## Metal ion-binding protein (At3g62010) in Arabidopsis thaliana [AT3G62010]

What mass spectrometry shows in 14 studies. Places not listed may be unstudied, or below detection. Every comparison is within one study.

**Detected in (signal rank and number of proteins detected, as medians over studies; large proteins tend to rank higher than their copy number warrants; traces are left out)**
* root [rank 2700 of 6600 (3 studies, 2500 to 2700)]
* shoot [rank 2600 of 5000 (2 studies)]
* seedling [rank 2700 of 5300 (4 studies, 1700 to 3900)]
* mature pollen [rank 2400 of 3700 (1 study)]
* whole plant [rank 2800 of 4800 (4 studies, 2500 to 6900)]

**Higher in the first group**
* imbibed (48 h) vs freshly harvested seeds, polysomal fraction, in seeds of Arabidopsis thaliana accession Col-0: 2.7× (n=3)

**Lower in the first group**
* Cvi-0 vs Col-0, imbibed seeds, monosomal fraction, in seeds of Arabidopsis thaliana accession Cvi-0 vs seeds of Arabidopsis thaliana accession Col-0: 2.3× (n=3)
* carbon starvation vs control with carbon, in Arabidopsis thaliana Col-0 plants: 1.7× (n=4)

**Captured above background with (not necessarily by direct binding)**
* 3HA-FBW2 pull-down in ago1-27 mutant vs Col-0 control, in anti-HA immunoprecipitates from Arabidopsis thaliana seedlings: quantified only in FBW2 in ago1-27 (n=4)